Succinate dehydrogenase [ubiquinone] flavoprotein subunit, mitochondrial (G1U7G6), Oryctolagus cuniculus

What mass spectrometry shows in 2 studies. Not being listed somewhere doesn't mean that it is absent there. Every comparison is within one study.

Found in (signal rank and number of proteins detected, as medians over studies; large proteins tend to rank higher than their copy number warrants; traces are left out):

- heart left ventricle | rank 54 of 4300 (1 study)
- liver (Oryctolagus cuniculus with Rabbit haemorrhagic disease virus) | rank 370 of 1200 (1 study)
- liver | rank 440 of 1100 (1 study)